Gallus gallus HINT1 – HIT domain-containing protein [A0A3Q2UBJ7]

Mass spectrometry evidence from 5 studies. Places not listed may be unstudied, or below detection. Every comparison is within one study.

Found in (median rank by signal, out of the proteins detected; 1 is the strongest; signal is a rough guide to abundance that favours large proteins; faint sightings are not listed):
liver; rank 1200 of 5300 (1 study)
bursa of Fabricius (Gallus gallus with Reticuloendotheliosis virus); rank 3000 of 5600 (1 study)
brain; rank 3800 of 6300 (1 study)
chondrogenic micromass culture; rank 3800 of 5900 (1 study)

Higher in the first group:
day 15 vs day 1 of chondrogenic culture — chondrogenic micromass cultures from chicken embryonic limb bud chondroprogenitor cells — 1.7-fold (n=3)

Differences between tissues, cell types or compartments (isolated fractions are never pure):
migrasomes (trypsin) vs cell body — Gallus gallus embryo cells — 2-fold higher (n=2)